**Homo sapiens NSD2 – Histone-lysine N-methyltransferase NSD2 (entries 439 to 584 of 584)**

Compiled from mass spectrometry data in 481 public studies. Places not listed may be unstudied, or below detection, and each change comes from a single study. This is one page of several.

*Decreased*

* day 18 vs day 0 of neuronal induction, 2D culture, in human ReNcell neural stem cells differentiated into neurons: 2.5x (n=2)
* day 3 vs day 0 of neuronal induction, 3D culture, in human ReNcell neural stem cells differentiated into neurons: 1.4x (n=2); this study has 2 more such comparisons
* FT671 vs DMSO, undifferentiated, in human SH-SY5Y neuroblastoma cells: 1.9x (n=3)
* retinoic acid then retinoic acid plus TPA in 10% FBS for 6 days vs undifferentiated, in human SH-SY5Y neuroblastoma cells: 2.1x (n=3)
* retinoic acid then retinoic acid plus TPA in 3% FBS for 6 days vs undifferentiated, in human SH-SY5Y neuroblastoma cells: 1.9x (n=3)
* differentiation for 10 days vs undifferentiated, wild type, in human SH-SY5Y neuroblastoma cells: 6.4x (n=3)
* hypoxia vs normoxia, both at pH 6.4, in human SW1222 colorectal cancer cells: 2.4x (n=3)
* acidic pH 6.4 vs pH 7.4, both in hypoxia, in human SW1222 colorectal cancer cells: 1.8x (n=3)
* day 60 vs day 40, in intact dorsal forebrain-enriched telencephalic organoids grown from human H9 embryonic stem cells: 1.4x (n=3)
* temozolomide for 6 days vs untreated, in human U251 glioblastoma cells under continuous temozolomide treatment: 1.7x (n=5)
* temozolomide for 10 days vs untreated, in human U251 glioblastoma cells under continuous temozolomide treatment: 1.8x (n=5)
* temozolomide for 13 days vs untreated, in human U251 glioblastoma cells under continuous temozolomide treatment: 1.5x (n=5)
* Nutlin-3a (24 h) vs DMSO, in parental cells, in human U2OS osteosarcoma cells: 1.5x (n=10)
* Nutlin-3a (24 h) vs DMSO, in RFX7 knock-out cells, in human U2OS osteosarcoma cells: 2x (n=10)
* 1 mM glyoxal (48 h) vs untreated, in primary human umbilical vein endothelial cells (HUVEC): 2.2x (n=4)
* 100 mM ethanol for 48 h vs untreated, in human VL-17A cells (HepG2 derivative overexpressing alcohol dehydrogenase and CYP2E1): 1.7x (n=5)
* etoposide-resistant WERI-ETOR vs parental WERI-RB1, in human WERI-RB1 retinoblastoma cells: 1.7x (n=5)
* aging vs control, in human WI-38 fibroblast cells: 6.1x

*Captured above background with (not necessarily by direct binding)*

* BRD9-TurboID vs mCherry-TurboID control, in streptavidin pull-downs of biotinylated proteins from human A549 cells expressing BRD9-TurboID vs streptavidin pull-downs of biotinylated proteins from human A549 cells expressing mCherry-TurboID: 4.6x (n=3)
* GFP-ELOF1 pull-down vs GFP alone, untreated, in GFP pull-downs from chromatin-enriched fractions of human cells: 2.3x (n=4)
* mutant GFP-ELOF1 pull-down vs GFP alone, untreated, in GFP pull-downs from chromatin-enriched fractions of human cells: 3.6x (n=4)
* mutant GFP-ELOF1 pull-down vs GFP alone, after UV, in GFP pull-downs from chromatin-enriched fractions of human cells: quantified only in ELOF1 mutant UV (n=4)
* SpCas9-Flag pull-down vs negative control pull-down, in anti-FLAG pull-downs from human DU145 cells: 5.5x (n=3)
* BirA*-ARGLU1 pull-down vs BirA* alone, both vehicle-treated, in BioID streptavidin pull-downs of BirA*-ARGLU1 from human Flp-In T-REx 293 cells vs streptavidin pull-downs of BirA* control from human Flp-In T-REx 293 cells: 65x (n=2)
* ADAR1 p110 wild-type bait vs GFP control bait, no interferon, in tagged-bait pull-downs from human Flp-In T-REx 293 cells: quantified only in p110 WT untreated (n=3)
* ADAR1 p110 wild-type bait vs GFP control bait, interferon treated, in tagged-bait pull-downs from human Flp-In T-REx 293 cells: quantified only in p110 WT IFN (n=3)
* ADAR1 p150 wild-type bait vs GFP control bait, interferon treated, in tagged-bait pull-downs from human Flp-In T-REx 293 cells: quantified only in p150 WT IFN (n=3)
* SRBD1-HA pull-down vs parental cells without HA tag, in anti-HA pull-downs from formaldehyde-crosslinked human HAP1 cells: quantified only in SRBD1-HA bait (n=4)
* anti-IGF2BP3 pull-down vs control IgG, DMSO vehicle, in anti-IGF2BP3 or control IgG immunoprecipitates from human HCT116 cells: quantified only in IGF2BP3 DMSO (n=3)
* anti-IGF2BP3 pull-down vs control IgG, tunicamycin, in anti-IGF2BP3 or control IgG immunoprecipitates from human HCT116 cells: quantified only in IGF2BP3 tunicamycin (n=3)
* anti-IGF2BP3 pull-down with RNase wash vs control IgG, DMSO vehicle, in anti-IGF2BP3 or control IgG immunoprecipitates from human HCT116 cells: quantified only in IGF2BP3 DMSO RNase (n=3)
* ZCCHC4-GFP pull-down vs GFP alone, in anti-GFP pull-downs from human HEK293 cells expressing ZCCHC4-GFP vs anti-GFP pull-downs from human HEK293 cells expressing GFP: quantified only in ZCCHC4-GFP (n=6)
* full-length RNPS1-TurboID vs NLS-TurboID control, in streptavidin pull-downs of biotinylated proteins from human HEK293 Flp-In T-REx cells expressing FLAG-TurboID constructs: quantified only in RNPS1 full-length (n=4)
* EHMT2-BirA*Flag pull-down vs BirA*Flag alone, in streptavidin pull-downs from human HEK293 cells: 10x (n=3)
* ZBTB7A-GFP pull-down vs GFP alone, in anti-GFP chromatin pull-downs from human HEK293T cells with doxycycline-induced GFP-tagged protein: quantified only in ZBTB7A-GFP (n=2)
* MAFG miniTurbo pull-down (DMSO) vs NLS-miniTurbo control, in streptavidin pull-downs of biotinylated proteins from human HEK293T cells expressing miniTurbo fusions: 36x (n=2)
* MBD3-3xFLAG pull-down vs untagged control pull-down, in anti-FLAG pull-downs from nuclear extract of human induced pluripotent stem cells: quantified only in MBD3-FLAG (n=3)
* H3K9me3-targeted ProtA-Turbo vs IgG-targeted control, in streptavidin pull-downs after antibody-targeted ProtA-Turbo biotinylation in human MCF7 cells: 2.9x (n=3)
* His6-Max pull-down vs His6-GFP control pull-down, in His6-tagged bait pull-downs on m-IMAC columns from human MCF-7 cell lysate: 4.2x (n=3, technical repeats)
* H3K9me3-targeted ProtA-Turbo vs IgG-targeted control, in streptavidin pull-downs after antibody-targeted ProtA-Turbo biotinylation in human U937 cells: 6.9x (n=3)
* MXP probe pull-down vs DMSO beads, in pull-downs from lysates of BRCA1-corrected human UWB1.289 ovarian cancer cells: quantified only in Corrected MXP (n=2)
* MXP probe pull-down vs negative-control probe MXP-NC, in pull-downs from lysates of BRCA1-corrected human UWB1.289 ovarian cancer cells: quantified only in Corrected MXP (n=2)

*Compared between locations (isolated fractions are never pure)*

* nucleus vs cytoplasm in mock-infected cells, in Homo sapiens cultured cells: 66x higher (n=4)
* nuclear fraction vs cytoplasmic fraction, in Homo sapiens HEK293F cells: quantified only in nucleus input (n=4)
* microsomes vs cell lysate, in human HEK293T cells expressing cleavable epitope-tagged REEP5: 2.2x higher (n=3)
* microsomes vs cell lysate, in human HEK293T cells expressing cleavable epitope-tagged SEC61b: 2.4x higher (n=3)
* HLE cells vs PH5CH hepatocytes, in Homo sapiens: 2.3x higher (n=3)
* HT-29 cells vs iPSCs, in Homo sapiens: 1.8x higher (n=3)
* HUVECs vs iPSCs, in Homo sapiens: 6x lower (n=3)
* nucleus vs whole cell input, in human neural stem cells: 3.5x higher (n=4)
* nucleus vs cytosol, in human neural stem cells: 4.5x higher (n=4)
* hSYN1::dTomato+ neurons vs SOX2::EGFP+ progenitors at day 40, in Homo sapiens: 1.4x lower (n=3)
* hSYN1::dTomato+ neurons vs SOX2::EGFP+ progenitors at day 60, in Homo sapiens: 1.6x lower (n=3)
* hSYN1::dTomato+ neurons vs SOX2::EGFP+ progenitors at day 90, in Homo sapiens: 1.6x lower (n=3)
* hSYN1::dTomato+ neurons vs SOX2::EGFP+ progenitors at day 120, in Homo sapiens: 1.5x lower (n=3)

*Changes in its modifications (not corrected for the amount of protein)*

* K198 acetylation (O96028): MS-275 (3 µM, 24 h) vs untreated, in human HAP1 cells: 1.4x higher (n=3)
* K404 acetylation (O96028): HDAC3 knockout with catalytically inactive HDAC3 vs wild type, in human HAP1 cells: 1.4x higher (n=3)
* K404 acetylation (O96028): KANSL2 knockout vs wild type, in human JJN3 multiple myeloma cells: 1.7x lower (n=4)
* K573 acetylation (O96028): KANSL2 knockout vs wild type, in human JJN3 multiple myeloma cells: 1.3x lower (n=4)
* K737 acetylation (O96028): MS-275 (3 µM, 24 h) vs untreated, in human HAP1 cells: 1.4x lower (n=3)
* K737 acetylation (O96028): HDAC3 knockout with catalytically inactive HDAC3 vs wild type, in human HAP1 cells: 1.3x higher (n=3)
* K745 acetylation (O96028): MS-275 (3 µM, 24 h) vs untreated, in human HAP1 cells: 1.3x lower (n=3)
* K745 acetylation (O96028): HDAC3 knockout with catalytically inactive HDAC3 vs wild type, in human HAP1 cells: 1.3x higher (n=3)
* S102 phosphorylation (O96028): copanlisib (24 h) vs vehicle control (24 h), in human pancreatic ductal adenocarcinoma cells: 4x lower (n=3)
* S102 phosphorylation (O96028): copanlisib plus subasumstat (24 h) vs vehicle control (24 h), in human pancreatic ductal adenocarcinoma cells: 3.9x lower (n=3)
* S121 phosphorylation (O96028): MRTX1257 (24 h) vs DMSO, in human NCI-H358 lung cancer cells: 1.8x lower (n=4)
* S121 phosphorylation (O96028): MRTX1257 (24 h) vs DMSO, in human MIA PaCa-2 pancreatic cancer cells: 2.2x lower (n=4)
* S121 phosphorylation (O96028): copanlisib (24 h) vs vehicle control (24 h), in human pancreatic ductal adenocarcinoma cells: 2.1x lower (n=3)
* S121 phosphorylation (O96028): copanlisib plus subasumstat (24 h) vs vehicle control (24 h), in human pancreatic ductal adenocarcinoma cells: 2.3x lower (n=3)
* S121 phosphorylation (O96028): DYRK1B-SFB overexpression (doxycycline, 36 h) vs DYRK1B control line, in human RPE1 epithelial cells: 1.5x lower (n=2)
* S121 phosphorylation (O96028): 1 day vs 0 min of differentiation, in human pluripotent stem cells differentiating into cerebral organoids: 1.5x higher (n=4)
* S121 phosphorylation (O96028): 4 days vs 0 min of differentiation, in human pluripotent stem cells differentiating into cerebral organoids: 1.7x higher (n=4)
* S121 phosphorylation (O96028): MRTX1257 (24 h) vs DMSO, in human SW837 colorectal cancer cells: 1.4x lower (n=4)
* S1214 phosphorylation (O96028): vvDD-IL2 vaccinia virus infection vs mock, in human PANC-1 pancreatic carcinoma cells: 1.4x lower (n=4)
* S1214 phosphorylation (O96028): copanlisib plus subasumstat (24 h) vs vehicle control (24 h), in human pancreatic ductal adenocarcinoma cells: 2.1x lower (n=3)
* S177 phosphorylation (O96028): cisplatin for 24 h vs untreated, V5 control cells, in human OVCAR5 ovarian cancer cells: 3.8x lower (n=4)
* S177 phosphorylation (O96028): cisplatin for 24 h vs untreated, V5-CT45 cells, in human OVCAR5 ovarian cancer cells: 4.3x lower (n=4)
* S194 phosphorylation (O96028): 30 min anti-IgM stimulation vs unstimulated, both with DMSO solvent, in human BL-2 Burkitt lymphoma cells: 1.3x lower (n=2)
* S194 phosphorylation (O96028): USP7 inhibitor (2 h) vs untreated, in human retinal pigment epithelial cells: 1.5x lower (n=3)
* S194 phosphorylation (O96028): okadaic acid vs untreated, in human retinal pigment epithelial cells: 1.6x lower (n=3)
* S194 phosphorylation (O96028): DYRK1B-SFB overexpression (doxycycline, 36 h) vs DYRK1B control line, in human RPE1 epithelial cells: 5.9x lower (n=2)
* S194 phosphorylation (O96028): DYRK1A(WT)-SFB overexpression vs parental, in human RPE-1 retinal pigment epithelial cells: 5.3x lower (n=4)
* S194 phosphorylation (O96028): kinase-dead DYRK1A(K188R)-SFB vs wild-type DYRK1A-SFB overexpression, in human RPE-1 retinal pigment epithelial cells: 4.6x higher (n=4)
* S380 phosphorylation (O96028): DYRK1A(WT)-SFB overexpression vs parental, in human RPE-1 retinal pigment epithelial cells: 3.5x lower (n=4)
* S380 phosphorylation (O96028): kinase-dead DYRK1A(K188R)-SFB vs wild-type DYRK1A-SFB overexpression, in human RPE-1 retinal pigment epithelial cells: 2.7x higher (n=4)
* S407 phosphorylation (O96028): 10% serum (10 min) vs untreated, in human cardiac myocytes (HCM) in culture: 15x higher (n=4)
* S407 phosphorylation (O96028): 10% serum (10 min) vs untreated, in human DLD-1 cells: 22x higher (n=4)
* S407 phosphorylation (O96028): 10% serum (10 min) vs untreated, in human HepG2 cells: 23x higher (n=4)
* S407 phosphorylation (O96028): 10% serum (10 min) vs untreated, in human ML-1 cells: 5.6x higher (n=4)
* S421 phosphorylation (O96028): MRTX1257 (24 h) vs DMSO, in human NCI-H358 lung cancer cells: 2.4x lower (n=4)
* S421 phosphorylation (O96028): MRTX1257 (24 h) vs DMSO, in human MIA PaCa-2 pancreatic cancer cells: 2.7x lower (n=4)
* S437 phosphorylation (O96028): orthochromatic stage vs polychromatophilic stage, in FACS-sorted erythroid cells from in vitro differentiation of human CD34+ hematopoietic stem and progenitor cells: 2.6x lower (n=4)
* S437 phosphorylation (O96028): MRTX1257 (24 h) vs DMSO, in human NCI-H358 lung cancer cells: 2.7x lower (n=4)
* S437 phosphorylation (O96028): MRTX1257 (24 h) vs DMSO, in human MIA PaCa-2 pancreatic cancer cells: 1.9x lower (n=4)
* S437 phosphorylation (O96028): vvDD-IL2 vaccinia virus infection vs mock, in human PANC-1 pancreatic carcinoma cells: 1.8x lower (n=4)
* S437 phosphorylation (O96028): copanlisib (24 h) vs vehicle control (24 h), in human pancreatic ductal adenocarcinoma cells: 2.6x lower (n=3)
* S437 phosphorylation (O96028): USP7 inhibitor (2 h) vs untreated, in human retinal pigment epithelial cells: 2x lower (n=3)
* S437 phosphorylation (O96028): USP7 inhibitor (4 h) vs untreated, in human retinal pigment epithelial cells: 1.8x lower (n=2)
* S437 phosphorylation (O96028): okadaic acid vs untreated, in human retinal pigment epithelial cells: 1.8x lower (n=3)
* S437 phosphorylation (O96028): DYRK1B-SFB overexpression (doxycycline, 36 h) vs DYRK1B control line, in human RPE1 epithelial cells: 6.5x lower (n=2)
* S437 phosphorylation (O96028): LB-100 (4 µM, 12 h) vs untreated, in human SW-480 colorectal adenocarcinoma cells: 2x lower (n=4)
* S437 phosphorylation (O96028): MRTX1257 (24 h) vs DMSO, in human SW837 colorectal cancer cells: 1.3x lower (n=4)
* S56 phosphorylation (O96028): USP7 inhibitor (2 h) vs untreated, in human retinal pigment epithelial cells: 4.7x lower (n=3)
* S56 phosphorylation (O96028): USP7 inhibitor (4 h) vs untreated, in human retinal pigment epithelial cells: 4.7x lower (n=2)
* S56 phosphorylation (O96028): okadaic acid vs untreated, in human retinal pigment epithelial cells: 2.6x lower (n=3)
* S614 phosphorylation (O96028): 10% serum (10 min) vs untreated, in human DLD-1 cells: 2.3x lower (n=4)
* S614 phosphorylation (O96028): copanlisib (24 h) vs vehicle control (24 h), in human pancreatic ductal adenocarcinoma cells: 2.1x higher (n=3)
* S614 phosphorylation (O96028): copanlisib plus subasumstat (24 h) vs vehicle control (24 h), in human pancreatic ductal adenocarcinoma cells: 2x higher (n=3)
* S614 phosphorylation (O96028): DYRK1A(WT)-SFB overexpression vs parental, in human RPE-1 retinal pigment epithelial cells: 3.6x lower (n=4)
* S614 phosphorylation (O96028): kinase-dead DYRK1A(K188R)-SFB vs wild-type DYRK1A-SFB overexpression, in human RPE-1 retinal pigment epithelial cells: 3.1x higher (n=4)
* T110 phosphorylation (O96028): 30 min anti-IgM stimulation vs unstimulated, both with DMSO solvent, in human BL-2 Burkitt lymphoma cells: 1.9x lower (n=2)
* T110 phosphorylation (O96028): orthochromatic stage vs polychromatophilic stage, in FACS-sorted erythroid cells from in vitro differentiation of human CD34+ hematopoietic stem and progenitor cells: 5.7x lower (n=4)
* T110 phosphorylation (O96028): Salmonella infection (30 min) vs uninfected, in human HCT116 cells: 2.5x lower (n=3)
* T110 phosphorylation (O96028): Salmonella infection for 2 h vs 30 min, in human HCT116 cells: 1.9x higher (n=3)
* T110 phosphorylation (O96028): monkeypox virus infection (12 h) vs mock, in human foreskin fibroblast HFF-1 cells: 1.8x lower (n=5)
* T110 phosphorylation (O96028): copanlisib plus subasumstat (24 h) vs vehicle control (24 h), in human pancreatic ductal adenocarcinoma cells: 1.7x lower (n=3)
* T110 phosphorylation (O96028): 4 days vs 0 min of differentiation, in human pluripotent stem cells differentiating into cerebral organoids: 1.8x higher (n=4)
* T110 phosphorylation (O96028): LB-100 (4 µM, 12 h) vs untreated, in human SW-480 colorectal adenocarcinoma cells: 1.7x lower (n=4)
* T110 and/or T115 phosphorylation (O96028): SARS-CoV-2 infection (24 h) vs mock, in human A549-ACE2 cells: 1.7x lower (n=3)
* T114 phosphorylation (O96028): HBSS starvation (1 h) vs fed DMEM, in human A549 cells: 6.2x lower (n=6)
* T114 phosphorylation (O96028): 30 min anti-IgM stimulation vs unstimulated, both with DMSO solvent, in human BL-2 Burkitt lymphoma cells: 1.4x lower (n=2)
* T114 phosphorylation (O96028): vvDD-IL2 vaccinia virus infection vs mock, in human PANC-1 pancreatic carcinoma cells: 1.3x lower (n=4)
* T114 phosphorylation (O96028): copanlisib (24 h) vs vehicle control (24 h), in human pancreatic ductal adenocarcinoma cells: 2.3x lower (n=3)
* T114 phosphorylation (O96028): copanlisib plus subasumstat (24 h) vs vehicle control (24 h), in human pancreatic ductal adenocarcinoma cells: 2x lower (n=3)
* T114 phosphorylation (O96028): 1 day vs 0 min of differentiation, in human pluripotent stem cells differentiating into cerebral organoids: 1.3x higher (n=4)
* T115 phosphorylation (O96028): MRTX1257 (24 h) vs DMSO, in human NCI-H358 lung cancer cells: 3.5x lower (n=4)
* T115 phosphorylation (O96028): Salmonella infection (30 min) vs uninfected, in human HCT116 cells: 2.1x lower (n=3)
* T115 phosphorylation (O96028): Salmonella infection (2 h) vs uninfected, in human HCT116 cells: 2.5x lower (n=3)
* T115 phosphorylation (O96028): monkeypox virus infection (12 h) vs mock, in human foreskin fibroblast HFF-1 cells: 1.7x lower (n=5)
* T115 phosphorylation (O96028): 10% serum (10 min) vs untreated, in human ML-1 cells: 1.7x lower (n=4)
* T115 phosphorylation (O96028): vvDD-IL2 vaccinia virus infection vs mock, in human PANC-1 pancreatic carcinoma cells: 1.6x lower (n=4)
* T115 phosphorylation (O96028): copanlisib (24 h) vs vehicle control (24 h), in human pancreatic ductal adenocarcinoma cells: 2.5x lower (n=3)
* T115 phosphorylation (O96028): copanlisib plus subasumstat (24 h) vs vehicle control (24 h), in human pancreatic ductal adenocarcinoma cells: 2.4x lower (n=3)
* T422 phosphorylation (O96028): 10% serum (10 min) vs untreated, in human MIA PaCa-2 cells: 13x lower (n=4)
* T422 phosphorylation (O96028): vvDD-IL2 vaccinia virus infection vs mock, in human PANC-1 pancreatic carcinoma cells: 1.6x lower (n=4)
* T544 phosphorylation (O96028): 30 min anti-IgM stimulation vs unstimulated, both with DMSO solvent, in human BL-2 Burkitt lymphoma cells: 2x lower (n=2)
* T544 phosphorylation (O96028): MRTX1257 (24 h) vs DMSO, in human NCI-H358 lung cancer cells: 1.8x lower (n=4)
* T544 phosphorylation (O96028): calcium ionophore-derived EVs (30 min) vs PBS, in human HMEC-1 microvascular endothelial cells: 1.6x higher (n=3)
* T544 phosphorylation (O96028): MRTX1257 (24 h) vs DMSO, in human MIA PaCa-2 pancreatic cancer cells: 2.8x lower (n=4)
* T544 phosphorylation (O96028): cisplatin for 24 h vs untreated, V5 control cells, in human OVCAR5 ovarian cancer cells: 1.6x lower (n=4)
* T544 phosphorylation (O96028): vvDD-IL2 vaccinia virus infection vs mock, in human PANC-1 pancreatic carcinoma cells: 1.7x lower (n=4)
* T544 phosphorylation (O96028): copanlisib plus subasumstat (24 h) vs vehicle control (24 h), in human pancreatic ductal adenocarcinoma cells: 1.9x lower (n=3)
* T544 phosphorylation (O96028): DYRK1A(WT)-SFB overexpression vs parental, in human RPE-1 retinal pigment epithelial cells: 5.8x lower (n=4)
* T544 phosphorylation (O96028): kinase-dead DYRK1A(K188R)-SFB vs wild-type DYRK1A-SFB overexpression, in human RPE-1 retinal pigment epithelial cells: 5.5x higher (n=4)
* T544 phosphorylation (O96028): 4 days vs 0 min of differentiation, in human pluripotent stem cells differentiating into cerebral organoids: 1.3x higher (n=4)
* T544 phosphorylation (O96028): 10 µM ALGERNON (72 h) vs untreated, in human U251 glioblastoma cells: 1.8x higher (n=4)